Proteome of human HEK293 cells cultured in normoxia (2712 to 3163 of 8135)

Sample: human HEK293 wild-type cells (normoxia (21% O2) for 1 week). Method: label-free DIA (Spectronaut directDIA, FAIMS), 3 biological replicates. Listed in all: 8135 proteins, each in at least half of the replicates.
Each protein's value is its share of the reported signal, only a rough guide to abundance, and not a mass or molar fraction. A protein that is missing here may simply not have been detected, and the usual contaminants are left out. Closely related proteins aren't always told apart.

* RBBP6; 38 ppm
* CACNA2D1; 38 ppm
* PAK1IP1; 38 ppm
* KIF14; 38 ppm
* EXOSC1; 38 ppm
* GPHN; 38 ppm
* VTI1B; 38 ppm
* NLN; 38 ppm
* GBF1; 38 ppm
* STXBP1; 38 ppm
* CDC34; 38 ppm
* EXOC2; 38 ppm
* RPIA; 38 ppm
* SNX5; 38 ppm
* POP1; 38 ppm
* NUMB; 38 ppm
* LRCH2; 38 ppm
* HBS1L; 38 ppm
* INTS13; 38 ppm
* SLC12A9; 38 ppm
* PVR; 38 ppm
* LYAR; 38 ppm
* GFM2; 38 ppm
* CMTR1; 38 ppm
* CEMIP2; 38 ppm
* SATB1; 38 ppm
* REPS1; 38 ppm
* PPP1R9A; 38 ppm
* GCLC; 38 ppm
* NUFIP2; 38 ppm
* RBBP9; 38 ppm
* EXOC5; 38 ppm
* RUSF1; 38 ppm
* WDR26; 38 ppm
* CD55; 38 ppm
* CUL5; 38 ppm
* MBD3; 38 ppm
* ATP11C; 38 ppm
* NEK7; 37 ppm
* CBX8; 37 ppm
* SEPTIN8; 37 ppm
* MED1; 37 ppm
* MRPS18C; 37 ppm
* CMSS1; 37 ppm
* NTHL1; 37 ppm
* DFFA; 37 ppm
* SKIC3; 37 ppm
* FANCD2; 37 ppm
* NEMP1; 37 ppm
* GRN; 37 ppm
* MRPL55; 37 ppm
* CHUK; 37 ppm
* P3H4; 37 ppm
* TTC19; 37 ppm
* NIT1; 37 ppm
* XPC; 37 ppm
* UTP11; 37 ppm
* POLR1F; 37 ppm
* ENDOD1; 37 ppm
* ATXN2; 37 ppm
* PPT2; 37 ppm
* DHX29; 37 ppm
* TRUB1; 37 ppm
* POM121C; 37 ppm
* CDKN2AIP; 37 ppm
* CIAO1; 37 ppm
* PTPRF; 37 ppm
* HSD17B11; 37 ppm
* PAPSS2; 37 ppm
* PRPF38B; 37 ppm
* ARL6IP6; 37 ppm
* HS2ST1; 37 ppm
* ALG1; 37 ppm
* RNF20; 37 ppm
* CAP2; 37 ppm
* NFIA; 37 ppm
* TOX4; 37 ppm
* PPP3CB; 37 ppm
* CASP7; 37 ppm
* GOLPH3; 37 ppm
* RAP2B; 37 ppm
* SCYL2; 37 ppm
* PIK3CA; 36 ppm
* PPP4C; 36 ppm
* UBE2Z; 36 ppm
* ECHDC1; 36 ppm
* LPCAT2; 36 ppm
* EPHA2; 36 ppm
* SLC25A22; 36 ppm
* ARMC1; 36 ppm
* VPS13C; 36 ppm
* TRAPPC5; 36 ppm
* PALLD; 36 ppm
* MBD2; 36 ppm
* ANKRD17; 36 ppm
* YKT6; 36 ppm
* ALG6; 36 ppm
* ZC3H13; 36 ppm
* CRK; 36 ppm
* MRPS11; 36 ppm
* CHMP6; 36 ppm
* IER3IP1; 36 ppm
* UFSP2; 36 ppm
* PURA; 36 ppm
* SAMD4B; 36 ppm
* EPS15; 36 ppm
* NVL; 36 ppm
* PCID2; 36 ppm
* EFL1; 36 ppm
* SHMT1; 36 ppm
* IPO8; 36 ppm
* UBE2A; 36 ppm
* FBXO30; 36 ppm
* DSC2; 36 ppm
* GGCX; 36 ppm
* FMC1; 36 ppm
* PAPSS1; 36 ppm
* CCNB1; 36 ppm
* UCK1; 36 ppm
* DIAPH3; 36 ppm
* GTF2B; 36 ppm
* IST1; 36 ppm
* CACHD1; 36 ppm
* TIMM29; 35 ppm
* POLD2; 35 ppm
* DDAH2; 35 ppm
* CDK5; 35 ppm
* GOLIM4; 35 ppm
* MT-ND2; 35 ppm
* GATAD2B; 35 ppm
* VWA8; 35 ppm
* CDC16; 35 ppm
* C1orf52; 35 ppm
* GTPBP10; 35 ppm
* AKAP1; 35 ppm
* ITPR2; 35 ppm
* CDS2; 35 ppm
* TMEM38B; 35 ppm
* SMARCD1; 35 ppm
* MRPL28; 35 ppm
* CTSA; 35 ppm
* HYPK; 35 ppm
* SPOUT1; 35 ppm
* ARMCX3; 35 ppm
* SERINC1; 35 ppm
* PPP1R18; 35 ppm
* IGF1R; 35 ppm
* NUDCD2; 35 ppm
* COQ9; 35 ppm
* CCDC43; 35 ppm
* KCT2; 35 ppm
* ROCK2; 35 ppm
* DUSP11; 35 ppm
* SYTL4; 35 ppm
* POMGNT2; 35 ppm
* ORC4; 35 ppm
* GALE; 35 ppm
* PARN; 35 ppm
* NARS2; 35 ppm
* WDR44; 35 ppm
* SNX1; 35 ppm
* MCAM; 35 ppm
* EIF2B3; 35 ppm
* BAZ2A; 35 ppm
* KPNA1; 35 ppm
* TGOLN2; 35 ppm
* HSPA14; 35 ppm
* ALG9; 34 ppm
* GNL1; 34 ppm
* TYK2; 34 ppm
* RAB12; 34 ppm
* COL12A1; 34 ppm
* XRN1; 34 ppm
* HIP1; 34 ppm
* MIPEP; 34 ppm
* SDF4; 34 ppm
* SAR1B; 34 ppm
* SCAF1; 34 ppm
* PPIC; 34 ppm
* ANKLE2; 34 ppm
* FOXRED1; 34 ppm
* DAG1; 34 ppm
* WDR11; 34 ppm
* AKAP8L; 34 ppm
* FASTKD5; 34 ppm
* COTL1; 34 ppm
* RAB27A; 34 ppm
* PPCS; 34 ppm
* CHMP1B; 34 ppm
* PDP1; 34 ppm
* GSK3A; 34 ppm
* ORC2; 34 ppm
* DPF2; 34 ppm
* URB1; 34 ppm
* MYCBP; 34 ppm
* TTN; 34 ppm
* RSL24D1; 34 ppm
* CDV3; 34 ppm
* MEAF6; 34 ppm
* TFB1M; 34 ppm
* RRP36; 34 ppm
* MYO18A; 34 ppm
* RBMS2; 34 ppm
* TSG101; 34 ppm
* GDAP2; 34 ppm
* EXOC7; 34 ppm
* SCARB1; 34 ppm
* RAB4B; 34 ppm
* CBLL1; 34 ppm
* ALG5; 33 ppm
* EPDR1; 33 ppm
* RCC1L; 33 ppm
* FTO; 33 ppm
* KLC2; 33 ppm
* ADD2; 33 ppm
* LYRM4; 33 ppm
* THUMPD1; 33 ppm
* PURB; 33 ppm
* KDM2A; 33 ppm
* B4GAT1; 33 ppm
* NUBP2; 33 ppm
* RBM6; 33 ppm
* MAPRE3; 33 ppm
* IRF2BPL; 33 ppm
* ULBP2; 33 ppm
* CDK13; 33 ppm
* ALG8; 33 ppm
* TAF9B; 33 ppm
* HDGFL3; 33 ppm
* MRPS33; 33 ppm
* TOR1B; 33 ppm
* SNRNP27; 33 ppm
* PFDN5; 33 ppm
* TAF15; 33 ppm
* PPWD1; 33 ppm
* ZNF598; 33 ppm
* NDC1; 33 ppm
* ARL15; 33 ppm
* FADS2; 33 ppm
* RMND1; 33 ppm
* NIBAN1; 33 ppm
* TBC1D15; 33 ppm
* STEAP3; 33 ppm
* OGA; 33 ppm
* BPHL; 33 ppm
* PPP4R1; 33 ppm
* PKN1; 33 ppm
* JAM3; 33 ppm
* COL4A2; 33 ppm
* PDK1; 33 ppm
* SQOR; 33 ppm
* XPOT; 33 ppm
* BLTP3A; 33 ppm
* ARSA; 33 ppm
* BOLA3; 32 ppm
* THYN1; 32 ppm
* MAU2; 32 ppm
* VPS35L; 32 ppm
* EPS15L1; 32 ppm
* NSMCE3; 32 ppm
* ATP6V0A2; 32 ppm
* ZMYND8; 32 ppm
* PDXK; 32 ppm
* UBA3; 32 ppm
* UTP25; 32 ppm
* MRPS24; 32 ppm
* WFS1; 32 ppm
* VIRMA; 32 ppm
* MED4; 32 ppm
* MTFP1; 32 ppm
* STX5; 32 ppm
* WNK1; 32 ppm
* GNB4; 32 ppm
* AKT2; 32 ppm
* TRIM26; 32 ppm
* GGT7; 32 ppm
* SPINT1; 32 ppm
* MIX23; 32 ppm
* MGAT2; 32 ppm
* CUX1; 32 ppm
* PRIM1; 32 ppm
* CBX2; 32 ppm
* AMPD2; 32 ppm
* MRI1; 32 ppm
* MRPS14; 32 ppm
* MICB; 32 ppm
* CYRIB; 32 ppm
* TMEM70; 32 ppm
* CTDNEP1; 32 ppm
* SUGP1; 32 ppm
* NACC1; 32 ppm
* BCAM; 32 ppm
* ITPA; 32 ppm
* VPS33B; 32 ppm
* IRF2BP2; 32 ppm
* PELO; 32 ppm
* TOM1; 32 ppm
* RNF167; 32 ppm
* ECE1; 32 ppm
* NDUFB6; 32 ppm
* LARP4; 32 ppm
* ABHD17B; 32 ppm
* HSPB1; 32 ppm
* TACC1; 32 ppm
* TMEM209; 32 ppm
* PITHD1; 32 ppm
* RELA; 32 ppm
* IRF2BP1; 32 ppm
* LLGL2; 32 ppm
* FTH1; 32 ppm
* MAP2K3; 31 ppm
* INTS1; 31 ppm
* ESF1; 31 ppm
* TSPAN14; 31 ppm
* DNAJC19; 31 ppm
* SLC27A2; 31 ppm
* CHMP2B; 31 ppm
* ELAVL2; 31 ppm
* CD44; 31 ppm
* ZC3H4; 31 ppm
* RRP7A; 31 ppm
* MPHOSPH6; 31 ppm
* KIF2C; 31 ppm
* PPP6C; 31 ppm
* PPP2R5C; 31 ppm
* RETREG3; 31 ppm
* CEP170; 31 ppm
* DDX51; 31 ppm
* HMGXB4; 31 ppm
* SPART; 31 ppm
* SMPDL3B; 31 ppm
* USP1; 31 ppm
* FOXRED2; 31 ppm
* SLC38A1; 31 ppm
* SFSWAP; 31 ppm
* SF3B5; 31 ppm
* NECAP2; 31 ppm
* MPRIP; 31 ppm
* RPE; 31 ppm
* EHMT2; 31 ppm
* DST; 31 ppm
* HTATIP2; 31 ppm
* CAMK2D; 31 ppm
* DMAP1; 31 ppm
* DHX38; 31 ppm
* UBE3C; 31 ppm
* WDR82; 31 ppm
* NIT2; 31 ppm
* SDHC; 31 ppm
* SRCAP; 31 ppm
* SLFN5; 31 ppm
* CNRIP1; 31 ppm
* INTS5; 31 ppm
* UBE2E3; 31 ppm
* TERF2; 30 ppm
* MYO5C; 30 ppm
* EGFLAM; 30 ppm
* MEAK7; 30 ppm
* MCM3AP; 30 ppm
* SLC25A20; 30 ppm
* KIF20A; 30 ppm
* BNIP1; 30 ppm
* ATP2B4; 30 ppm
* ABHD16A; 30 ppm
* DZIP1; 30 ppm
* EIF2D; 30 ppm
* ADGRL2; 30 ppm
* CFAP298; 30 ppm
* OVCA2; 30 ppm
* CCDC22; 30 ppm
* PHAF1; 30 ppm
* TRAPPC4; 30 ppm
* SLC38A9; 30 ppm
* APOE; 30 ppm
* KRI1; 30 ppm
* PACSIN3; 30 ppm
* SLC16A10; 30 ppm
* CHD1; 30 ppm
* CLASP1; 30 ppm
* NT5C2; 30 ppm
* MTPN; 30 ppm
* LARS2; 30 ppm
* RTN4IP1; 30 ppm
* MCMBP; 30 ppm
* COPS7A; 30 ppm
* HMGN1; 30 ppm
* GYS1; 30 ppm
* TMEM63A; 30 ppm
* GEMIN5; 30 ppm
* SMC5; 30 ppm
* LYPLAL1; 30 ppm
* TNRC6B; 30 ppm
* COMTD1; 30 ppm
* RABAC1; 30 ppm
* GHDC; 30 ppm
* CSRP1; 30 ppm
* TNPO2; 30 ppm
* MVD; 30 ppm
* FN3KRP; 30 ppm
* MAZ; 30 ppm
* CNOT10; 30 ppm
* ZMYM3; 30 ppm
* TPP1; 30 ppm
* PSPH; 30 ppm
* TBCC; 30 ppm
* ATRX; 30 ppm
* UBE4A; 30 ppm
* DCUN1D5; 30 ppm
* VMP1; 30 ppm
* LRRC8A; 30 ppm
* ESD; 30 ppm
* B3GALT6; 30 ppm
* PARD3; 30 ppm
* LMO7; 30 ppm
* AGFG1; 30 ppm
* ORC5; 30 ppm
* ZMAT2; 30 ppm
* PAK1; 30 ppm
* EIF4A2; 30 ppm
* CTSL; 30 ppm
* PALM; 30 ppm
* EZH2; 30 ppm
* DCAF7; 30 ppm
* ACBD5; 30 ppm
* TK1; 29 ppm
* MRPS18A; 29 ppm
* TRRAP; 29 ppm
* UBE2O; 29 ppm
* FRG1; 29 ppm
* LARP7; 29 ppm
* PTDSS2; 29 ppm
* TPMT; 29 ppm
* NBAS; 29 ppm
* ERG28; 29 ppm
* TRMU; 29 ppm
* ELP3; 29 ppm
* MORF4L2; 29 ppm
* LRBA; 29 ppm
* ATPAF1; 29 ppm
* TBL1XR1; 29 ppm
* NUDT1; 29 ppm
* ASCC1; 29 ppm
* KMT2B; 29 ppm
* GSTZ1; 29 ppm
* PLCH1; 29 ppm
* ANAPC1; 29 ppm
* SLC37A4; 29 ppm
* LSM1; 29 ppm
* PHRF1; 29 ppm
* ALG2; 29 ppm
* GNPAT; 29 ppm
* PIP4K2A; 29 ppm